Title: Gamma-aminobutyric acid receptor subunit alpha-1 (Gabra1), Mus musculus

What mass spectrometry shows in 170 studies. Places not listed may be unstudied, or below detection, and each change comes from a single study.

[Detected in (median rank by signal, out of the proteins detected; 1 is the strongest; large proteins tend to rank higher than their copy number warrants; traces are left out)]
  thalamus; rank 870 of 8800 (1 study)
  prefrontal cortex; rank 780 of 5600 (4 studies, 700 to 1100)
  cultured hippocampal neurons; rank 720 of 4400 (1 study)
  cerebellum; rank 940 of 5700 (8 studies, middle half 770 to 1400)
  hypothalamus; rank 1000 of 6000 (7 studies, 490 to 1700)
  striatum; rank 1100 of 5700 (7 studies, 560 to 2400)
  cerebral cortex; rank 1200 of 5600 (12 studies, middle half 1000 to 1300)
  cortex; rank 940 of 3400 (4 studies, 540 to 1500)
  hippocampus; rank 1100 of 4400 (37 studies, middle half 800 to 1500)
  brain; rank 1200 of 5200 (38 studies, middle half 850 to 1500)
  medial prefrontal cortex; rank 840 of 2400 (1 study)
  frontal cortex; rank 1300 of 5400 (2 studies, 1300 to 1400)
  forebrain excitatory neurons; rank 1300 of 4700 (1 study)
  cerebral microvessels; rank 1000 of 2300 (1 study)
  corpus callosum; rank 1600 of 5100 (2 studies, 1500 to 1700)
  olfactory bulb; rank 1400 of 3600 (3 studies, 1000 to 1700)
  ventral tegmental area; rank 1300 of 3200 (1 study)
  motor cortex; rank 1100 of 2100 (1 study)
  dentate gyrus; rank 1500 of 3800 (2 studies, 1000 to 1900)
  neural retina; rank 2200 of 6200 (2 studies, 2000 to 2300)
  retina; rank 2000 of 4800 (7 studies, 1500 to 3800)
  cortical neurons; rank 2600 of 7700 (2 studies, 1400 to 3900)
  forebrain; rank 1300 of 1800 (1 study)
  hippocampal graft (Homo sapiens with Mus musculus); rank 3100 of 7600 (1 study)
  hippocampal CA pyramidal cell layer; rank 2200 of 3800 (1 study)
  dentate gyrus granule cell layer; rank 2400 of 3700 (1 study)
  nucleus accumbens; rank 3000 of 5400 (1 study)
  circle of Willis; rank 2700 of 4000 (1 study)
  primary neurons; rank 4100 of 9200 (1 study)
  hippocampal neurons; rank 3900 of 7300 (2 studies, 3500 to 4300)
  brain endothelial cells; rank 4900 of 7200 (1 study)

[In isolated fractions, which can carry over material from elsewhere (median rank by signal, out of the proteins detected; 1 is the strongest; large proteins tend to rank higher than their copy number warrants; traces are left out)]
  cerebral cortex, synaptic fraction; rank 270 of 1700 (1 study)
  brain, extracellular vesicles; rank 280 of 1700 (4 studies, 130 to 470)
  cerebral cortex, synaptosomes; rank 600 of 6400 (2 studies, 590 to 610)
  brain, synaptoneurosomes; rank 500 of 4300 (1 study)
  forebrain, integral membranes; rank 340 of 1900 (1 study)
  hippocampus, autophagic vesicles; rank 340 of 1800 (1 study)
  prefrontal cortex, synaptic membranes; rank 510 of 3100 (1 study)
  hippocampus, synaptosomes; rank 670 of 5000 (3 studies, 380 to 730)
  cerebral cortex, synaptoneurosomes; rank 880 of 8600 (1 study)
  cerebellum, synaptic membranes; rank 530 of 3000 (1 study)
  hippocampus, synaptic membranes; rank 540 of 2900 (1 study)
  striatum, synaptosomes; rank 900 of 7800 (1 study)
  brain, mitochondria; rank 510 of 2400 (1 study)
  hippocampus, P2 membrane fraction; rank 570 of 2900 (1 study)
  striatum synaptosomes, synaptosomes; rank 550 of 2500 (1 study)
  inferior colliculus, synaptosome-enriched P2 fraction; rank 830 of 4700 (1 study)
  striatum, synaptic membranes; rank 640 of 2700 (2 studies, 510 to 780)
  brain, membranes; rank 840 of 3900 (3 studies, 680 to 860)
  synaptosomes; rank 780 of 3000 (1 study)
  frontal cortex, synaptosomes; rank 760 of 2800 (1 study)
  hippocampus, FACS-sorted mossy fiber synaptosomes; rank 720 of 2400 (1 study)
  retina, membranes; rank 1100 of 4200 (1 study)
  cerebral cortex, cytosol; rank 1600 of 8200 (1 study)
  hippocampus, cytosol; rank 2100 of 7800 (1 study)

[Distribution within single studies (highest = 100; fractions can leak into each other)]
  brain 100, kidney 33, liver 25
  brain 100, liver 10, kidney 8
  brain 100
  tectum 100, frontal cortex 83, cerebellum 73, olfactory bulb 72, down to septum 42

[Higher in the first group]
  brain of C57BL/6J mice | 4 weeks vs 1 week of age | 3.9x (n=9)

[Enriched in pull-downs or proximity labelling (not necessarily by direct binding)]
  streptavidin pull-downs of biotinylated proteins from isolated cortical blood vessels of adult mice with astrocyte-specific AAV expression | astrocyte TurboID endfoot pull-down vs tdTomato control pull-down, both PBS-injected | 3.6x (n=3)
  streptavidin pull-downs of biotinylated proteins from isolated cortical blood vessels of adult mice with astrocyte-specific AAV expression | astrocyte TurboID endfoot pull-down vs tdTomato control pull-down, both LPS-injected | 7.2x (n=3)
  brain tissue of wild-type and R6/2 Huntington's disease model mice, co-immunoprecipitation | anti-RBM5 mouse antibody pull-down vs no-antibody control, R6/2 model | quantified only in HD RBM5 mouse Ab (n=4)
  pull-downs with anti-gephyrin or control binders from cortex and hippocampus lysates of adult C57BL/6J mice vs pull-downs with control IgG from cortex and hippocampus lysates of adult C57BL/6J mice | anti-gephyrin antibody 3B11 pull-down vs control IgG pull-down | quantified only in 3B11 antibody (n=3, technical repeats)
  pull-downs with anti-gephyrin or control binders from cortex and hippocampus lysates of adult C57BL/6J mice | anti-gephyrin DARPin-hFc 27F3 pull-down vs control DARPin E3_5-hFc pull-down | quantified only in DARPin 27F3 (n=3, technical repeats)
  pull-downs with anti-gephyrin or control binders from cortex and hippocampus lysates of adult C57BL/6J mice | anti-gephyrin DARPin-hFc 27G2 pull-down vs control DARPin E3_5-hFc pull-down | quantified only in DARPin 27G2 (n=3, technical repeats)
  BioID streptavidin pull-downs from cultured mouse cortical neurons | PSD95 BioID pull-down vs luciferase BioID control | 2.2x (n=3)
  BioID streptavidin pull-downs from cultured mouse cortical neurons | GRIA2 BioID pull-down vs luciferase BioID control | 2.1x (n=3)
  biotinylated proteins captured from hippocampal CA1 pyramidal neurons of mice | PSD95 intrabody-TurboID vs control TurboID, wild-type mice, 1 month | 2.6x (n=4)
  biotinylated proteins captured from hippocampal CA1 pyramidal neurons of mice | PSD95 intrabody-TurboID vs control TurboID, wild-type mice, 6 months | 2.6x (n=4)
  biotinylated proteins captured from hippocampal CA1 of mice | PSD95-TurboID in stratum oriens vs control TurboID | 2.9x (n=4)
  biotinylated proteins captured from hippocampal CA1 of mice | PSD95-TurboID in stratum radiatum vs control TurboID | 3.8x (n=4)
  biotinylated proteins captured from hippocampal CA1 pyramidal neurons of mice | PSD95 intrabody-TurboID vs control TurboID | 3.1x (n=4)
  immunoprecipitates from mouse hippocampus | anti-CAMKV IP vs no-antibody control | 9.8x (n=2)
  immunoprecipitates from mouse hippocampus extract | anti-α1 IP vs anti-Gria2/3 control IP | 130x (n=4)
  immunoprecipitates from mouse hippocampus extract | anti-α5 IP vs anti-Gria2/3 control IP | 18x (n=4)
  immunoprecipitates from mouse hippocampus extract | anti-Neuroligin 2 IP vs anti-Gria2/3 control IP | 17x (n=4)
  immunoprecipitates from mouse olfactory bulb extract | anti-α1 IP vs anti-Gria2/3 control IP | 240x (n=4)
  immunoprecipitates from mouse olfactory bulb extract | anti-α5 IP vs anti-Gria2/3 control IP | 4.6x (n=4)
  immunoprecipitates from mouse olfactory bulb extract | anti-Neuroligin 2 IP vs anti-Gria2/3 control IP | 57x (n=4)
  streptavidin pull-downs from somatosensory cortex of Tlx3-Cre mice (layer 5 IT neurons) | PSD-targeted TurboID vs no TurboID | 2.6x (n=2)
  streptavidin pull-downs from somatosensory cortex of Sim1-Cre mice (layer 5 PT neurons) | PSD-targeted TurboID vs no TurboID | 2.6x (n=2)
  streptavidin pull-downs from ventral midbrain of adult mice with APEX2 expressed in dopaminergic neurons | APEX2 labeling vs APEX2-negative control | quantified only in VM APEX2 (n=4)

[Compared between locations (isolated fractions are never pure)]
  Mus musculus | kidney vs brain | 3.1x lower (n=2)
  Mus musculus | kidney vs brain | 12x lower (n=2)
  Mus musculus | liver vs brain | 3.9x lower (n=2)
  Mus musculus | liver vs brain | 10x lower (n=2)

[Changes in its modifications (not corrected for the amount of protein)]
  T375 phosphorylation (P62812): brain (anterior left hemisphere) of mice | P301S (PS19) tauopathy model vs wild type | 2.4x higher (n=4)
  T375 phosphorylation (P62812): cultured hippocampal neurons from mouse embryos (DIV21) | high KCl (56 mM, 5 min) vs low KCl (5.6 mM, 5 min) | 3.9x lower (n=4)
  T375 phosphorylation (P62812): hippocampus of adult male C57BL/6N mice | pilocarpine-induced status epilepticus vs mock treatment, both 24 h after, diazepam given to both | 1.4x lower (n=4)
  T387 phosphorylation (P62812): cultured hippocampal neurons from mouse embryos (DIV21) | high KCl (56 mM, 5 min) vs low KCl (5.6 mM, 5 min) | 1.5x lower (n=4)
  T393 phosphorylation (P62812): cultured hippocampal neurons from mouse embryos (DIV21) | high KCl (56 mM, 5 min) vs low KCl (5.6 mM, 5 min) | 2.3x lower (n=4)